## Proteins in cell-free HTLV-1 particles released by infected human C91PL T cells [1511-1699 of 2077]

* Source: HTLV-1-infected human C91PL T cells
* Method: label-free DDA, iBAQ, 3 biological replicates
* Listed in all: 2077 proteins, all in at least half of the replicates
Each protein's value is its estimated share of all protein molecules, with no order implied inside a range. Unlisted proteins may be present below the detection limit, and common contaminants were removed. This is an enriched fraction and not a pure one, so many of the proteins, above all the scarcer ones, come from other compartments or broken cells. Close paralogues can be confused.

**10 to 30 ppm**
Gene	Description	Usual location
ABCF3	ATP-binding cassette sub-family F member 3	
ACSF3	Malonate--CoA ligase ACSF3, mitochondrial	mitochondrion
AIDA	Axin interactor, dorsalization-associated protein	
AKR7A2	Aflatoxin B1 aldehyde reductase member 2	mitochondrion and Golgi
AKT2	RAC-beta serine/threonine-protein kinase	cytoplasm and nucleus
ALDH8A1	2-aminomuconic semialdehyde dehydrogenase	cytoplasm
ANK1	Ankyrin-1	cytoplasm and cytoskeleton
ANO6	Anoctamin-6	cell membrane
AP1B1	AP-1 complex subunit beta-1	Golgi and cytoplasmic vesicle
API5	Apoptosis inhibitor 5	nucleus and cytoplasm
AQP1	Aquaporin-1	cell membrane
ARHGAP15	Rho GTPase-activating protein 15	cytoplasm and membrane
ARL2	ADP-ribosylation factor-like protein 2	mitochondrion and cytoplasm
ARL8A	ADP-ribosylation factor-like protein 8A	late endosome membrane and lysosome
ARMT1	Damage-control phosphatase ARMT1	
ATP13A3	Polyamine-transporting ATPase 13A3	recycling endosome membrane and early endosome membrane
ATP1A3	Sodium/potassium-transporting ATPase subunit alpha-3	cell membrane
ATP6V0A1	V-type proton ATPase 116 kDa subunit a 1	cytoplasmic vesicle and clathrin-coated vesicle membrane
ATP6V1D	V-type proton ATPase subunit D	membrane and cytoplasmic vesicle
BAG6	Large proline-rich protein BAG6	cytoplasm and cytosol
BAZ2B	Bromodomain adjacent to zinc finger domain protein 2B	nucleus
BPNT2	Golgi-resident adenosine 3',5'-bisphosphate 3'-phosphatase	Golgi
C1RL	Complement C1r subcomponent-like protein	secreted
C4B	Complement C4-B	secreted and synapse
CAPN2	Calpain-2 catalytic subunit	cytoplasm and cell membrane
CAPN5	Calpain-5	
CARS2	Probable cysteine--tRNA ligase, mitochondrial	mitochondrion
CBL	E3 ubiquitin-protein ligase CBL	cytoplasm and cell membrane
CCDC168	Leucine-rich repeat transmembrane protein CCDC168	membrane
CD109	CD109 antigen	cell membrane
CEP55	Centrosomal protein of 55 kDa	cytoplasm and cytoskeleton
CHID1	Chitinase domain-containing protein 1	secreted and lysosome
CHORDC1	Cysteine and histidine-rich domain-containing protein 1	
CIT	Citron Rho-interacting kinase	cytoplasm
COPS6	COP9 signalosome complex subunit 6	nucleus and cytoplasm
COPS7B	COP9 signalosome complex subunit 7b	cytoplasm and nucleus
COQ9	Ubiquinone biosynthesis protein COQ9, mitochondrial	mitochondrion
CPT2	Carnitine O-palmitoyltransferase 2, mitochondrial	mitochondrion
CSDE1	Cold shock domain-containing protein E1	cytoplasm and stress granule
CSK	Tyrosine-protein kinase CSK	cytoplasm and cell membrane
CSNK1G1	Casein kinase I isoform gamma-1	cytoplasm
CUL3	Cullin-3	nucleus and Golgi
DAAM1	Disheveled-associated activator of morphogenesis 1	cytoplasm and cytoskeleton
DDB1	DNA damage-binding protein 1	cytoplasm and nucleus
DDX39A	ATP-dependent RNA helicase DDX39A	nucleus and cytoplasm
DENR	Density-regulated protein	cytoplasm
DHRS7	Dehydrogenase/reductase SDR family member 7	endoplasmic reticulum
DKC1	H/ACA ribonucleoprotein complex subunit DKC1	nucleus and nucleolus
DNPEP	Aspartyl aminopeptidase	cytoplasm
DOCK2	Dedicator of cytokinesis protein 2	endomembrane system and cytoplasm
DYNC1LI1	Cytoplasmic dynein 1 light intermediate chain 1	cytoplasm and chromosome
ECE1	Endothelin-converting enzyme 1	cell membrane
ECI2	Enoyl-CoA delta isomerase 2	mitochondrion and peroxisome
EFR3A	Protein EFR3 homolog A	cell membrane and cytoplasm
EIF3D	Eukaryotic translation initiation factor 3 subunit D	cytoplasm
EIF3H	Eukaryotic translation initiation factor 3 subunit H	cytoplasm
EIF4G1	Eukaryotic translation initiation factor 4 gamma 1	cytoplasm and nucleus
EIF5B	Eukaryotic translation initiation factor 5B	cytoplasm
EMG1	Ribosomal RNA small subunit methyltransferase NEP1	nucleus and nucleolus
ERP44	Endoplasmic reticulum resident protein 44	endoplasmic reticulum
ESD	S-formylglutathione hydrolase	cytoplasm and cytoplasmic vesicle
ESYT2	Extended synaptotagmin-2	cell membrane and endoplasmic reticulum
EXOSC4	Exosome complex component RRP41	cytoplasm and nucleus
FAH	Fumarylacetoacetase	
FAM120A	Constitutive coactivator of PPAR-gamma-like protein 1	cytoplasm and cell membrane
FDXR	NADPH:adrenodoxin oxidoreductase, mitochondrial	mitochondrion
FECH	Ferrochelatase, mitochondrial	mitochondrion
FERMT2	Fermitin family homolog 2	cytoplasm and cell cortex
FUS	RNA-binding protein FUS	nucleus
GAPVD1	GTPase-activating protein and VPS9 domain-containing protein 1	membrane and endosome
GBE1	1,4-alpha-glucan-branching enzyme	
GCN1	Stalled ribosome sensor GCN1	cytoplasm
GFUS	GDP-L-fucose synthase	
GIPC1	PDZ domain-containing protein GIPC1	cytoplasm and membrane
GPHN	Gephyrin	postsynaptic cell membrane and cell membrane
GRK6	G protein-coupled receptor kinase 6	membrane
HABP2	Factor VII-activating protease	secreted
HAGH	Hydroxyacylglutathione hydrolase, mitochondrial	mitochondrion and cytoplasm
HCFC1	Host cell factor 1	cytoplasm and nucleus
HIBCH	3-hydroxyisobutyryl-CoA hydrolase, mitochondrial	mitochondrion
HNRNPAB	Heterogeneous nuclear ribonucleoprotein A/B	nucleus and cytoplasm
HPCAL1/NCALD/HPCA	Hippocalcin-like protein 1	membrane
HUWE1	E3 ubiquitin-protein ligase HUWE1	cytoplasm and nucleus
IDE	Insulin-degrading enzyme	cytoplasm and cytosol
IKZF1	DNA-binding protein Ikaros	nucleus and cytoplasm
ILF3	Interleukin enhancer-binding factor 3	nucleus and nucleolus
IPO4	Importin-4	cytoplasm and nucleus
IRF4	Interferon regulatory factor 4	nucleus and cytoplasm
IRF5	Interferon regulatory factor 5	cytoplasm and nucleus
ITGA3	Integrin alpha-3	cell membrane and cell projection
ITM2A	Integral membrane protein 2A	membrane
KHSRP	Far upstream element-binding protein 2	nucleus and cytoplasm
KIAA2013	Uncharacterized protein KIAA2013	membrane
KIF14	Kinesin-like protein KIF14	nucleus and cytoplasm
LLGL1	Lethal(2) giant larvae protein homolog 1	early endosome membrane and Golgi
LONP1	Lon protease homolog, mitochondrial	mitochondrion
LPP	Lipoma-preferred partner	nucleus and cytoplasm
LTA4H	Leukotriene A-4 hydrolase	cytoplasm
LY75	Lymphocyte antigen 75	membrane
MAGED2	Melanoma-associated antigen D2	
MCM4	DNA replication licensing factor MCM4	nucleus and chromosome
MCM7	DNA replication licensing factor MCM7	nucleus and chromosome
MCUR1	Mitochondrial calcium uniporter regulator 1	mitochondrion
METAP1	Methionine aminopeptidase 1	cytoplasm
MPI	Mannose-6-phosphate isomerase	cytoplasm
MTOR	Serine/threonine-protein kinase mTOR	lysosome and endoplasmic reticulum
MTR	Methionine synthase	cytoplasm
MVD	Diphosphomevalonate decarboxylase	cytoplasm
MYO1D	Unconventional myosin-Id	cytoplasm and perikaryon
NAA15	N-alpha-acetyltransferase 15, NatA auxiliary subunit	cytoplasm and nucleus
NEDD4L	E3 ubiquitin-protein ligase NEDD4-like	cytoplasm and Golgi
NIPSNAP3A	Protein NipSnap homolog 3A	cytoplasm and cytosol
NME3	Nucleoside diphosphate kinase 3	mitochondrion and cytoplasm
NOC4L	Nucleolar complex protein 4 homolog	nucleus and nucleolus
NOP58	Nucleolar protein 58	nucleus and nucleolus
NRP1	Neuropilin-1	secreted and mitochondrion
NSF	Vesicle-fusing ATPase	cytoplasm
NUP85	Nuclear pore complex protein Nup85	nucleus and nuclear pore complex
OSBPL8	Oxysterol-binding protein-related protein 8	endoplasmic reticulum and nucleus
PAAT	ATPase PAAT	cytoplasm and mitochondrion
PANX1	Pannexin-1	cell membrane and endoplasmic reticulum
PCM1	Pericentriolar material 1 protein	cytoplasm and cytoskeleton
PDCD4	Programmed cell death protein 4	nucleus and cytoplasm
PECAM1	Platelet endothelial cell adhesion molecule	cell membrane and membrane raft
PFAS	Phosphoribosylformylglycinamidine synthase	cytoplasm
PIAS2	E3 SUMO-protein ligase PIAS2	nucleus and pml body
PIP5K1A	Phosphatidylinositol 4-phosphate 5-kinase type-1 alpha	cell membrane and cytoplasm
PKN1	Serine/threonine-protein kinase N1	cytoplasm and nucleus
PLPBP	Pyridoxal phosphate homeostasis protein	
PLTP	Phospholipid transfer protein	secreted and nucleus
PNO1	RNA-binding protein PNO1	nucleus and nucleolus
POR	NADPH--cytochrome P450 reductase	endoplasmic reticulum
PPID	Peptidyl-prolyl cis-trans isomerase D	cytoplasm and nucleus
PPP2R1B	Serine/threonine-protein phosphatase 2A 65 kDa regulatory subunit A beta isoform	
PPP6C	Serine/threonine-protein phosphatase 6 catalytic subunit	mitochondrion and cytoplasm
PRDX4	Peroxiredoxin-4	cytoplasm and endoplasmic reticulum
PRKAG1	5'-AMP-activated protein kinase subunit gamma-1	
PRKAR2A	cAMP-dependent protein kinase type II-alpha regulatory subunit	cytoplasm and cell membrane
PSEN1	Presenilin-1	endoplasmic reticulum and Golgi
PSMD10	26S proteasome non-ATPase regulatory subunit 10	cytoplasm and nucleus
PSMF1	Proteasome inhibitor PI31 subunit	cytoplasm and endoplasmic reticulum
PTGES2	Prostaglandin E synthase 2	Golgi and cytoplasm
PTP4A2	Protein tyrosine phosphatase type IVA 2	cell membrane and early endosome
PTPN1	Tyrosine-protein phosphatase non-receptor type 1	endoplasmic reticulum
PTPN23	Tyrosine-protein phosphatase non-receptor type 23	nucleus and cytoplasm
RAB23	Ras-related protein Rab-23	cell membrane and cytoplasm
RAF1	RAF proto-oncogene serine/threonine-protein kinase	cytoplasm and cell membrane
RALY	RNA-binding protein Raly	nucleus
RANBP9	Ran-binding protein 9	cytoplasm and nucleus
RB1	Retinoblastoma-associated protein	nucleus and cytoplasm
RMDN3	Regulator of microtubule dynamics protein 3	mitochondrion and cytoplasm
RNPEP	Aminopeptidase B	secreted
RPS6KA3	Ribosomal protein S6 kinase alpha-3	nucleus and cytoplasm
RRAGC/RRAGD	Ras-related GTP-binding protein C	cytoplasm and nucleus
RRM1	Ribonucleoside-diphosphate reductase large subunit	cytoplasm
S1PR4	Sphingosine 1-phosphate receptor 4	cell membrane
SEC23A	Protein transport protein Sec23A	cytoplasmic vesicle and copii-coated vesicle membrane
SEC23IP	SEC23-interacting protein	cytoplasmic vesicle and copii-coated vesicle membrane
SEC24B	Protein transport protein Sec24B	cytoplasmic vesicle and copii-coated vesicle membrane
SEC61A1/SEC61A2	Protein transport protein Sec61 subunit alpha isoform 1	endoplasmic reticulum
SEMA4C	Semaphorin-4C	postsynaptic density membrane and cytoplasmic vesicle
SH3GLB1	Endophilin-B1	cytoplasm and Golgi
SH3GLB2	Endophilin-B2	cytoplasm
SKP1	S-phase kinase-associated protein 1	
SLC4A7	Sodium bicarbonate cotransporter 3	basolateral cell membrane and apical cell membrane
SNX3	Sorting nexin-3	early endosome and cytoplasmic vesicle
SQOR	Sulfide:quinone oxidoreductase, mitochondrial	mitochondrion
SQSTM1	Sequestosome-1	cytoplasmic vesicle and autophagosome
STAT5B	Signal transducer and activator of transcription 5B	cytoplasm and nucleus
TELO2	Telomere length regulation protein TEL2 homolog	cytoplasm and membrane
TKFC	Triokinase/FMN cyclase	
TMED3	Transmembrane emp24 domain-containing protein 3	endoplasmic reticulum and Golgi
TMX1	Thioredoxin-related transmembrane protein 1	endoplasmic reticulum and mitochondrion
TOM1	Target of Myb1 membrane trafficking protein	cytoplasm and endosome membrane
TRAPPC3	Trafficking protein particle complex subunit 3	Golgi and endoplasmic reticulum
TSNAX	Translin-associated protein X	cytoplasm and perinuclear region
TUBG1/TUBG2	Tubulin gamma-1 chain	cytoplasm and cytoskeleton
TYMP	Thymidine phosphorylase	
U2SURP	U2 snRNP-associated SURP motif-containing protein	nucleus
UBA6	Ubiquitin-like modifier-activating enzyme 6	
UGDH	UDP-glucose 6-dehydrogenase	
UTP3	Something about silencing protein 10	nucleus and nucleolus
VPS26A	Vacuolar protein sorting-associated protein 26A	cytoplasm and endosome membrane
WDFY1	WD repeat and FYVE domain-containing protein 1	early endosome
WDR26	WD repeat-containing protein 26	cytoplasm and nucleus
WDR77	Methylosome protein WDR77	nucleus and cytoplasm
XPO7	Exportin-7	cytoplasm and nucleus
XPR1	Solute carrier family 53 member 1	cell membrane
YME1L1	ATP-dependent zinc metalloprotease YME1L1	mitochondrion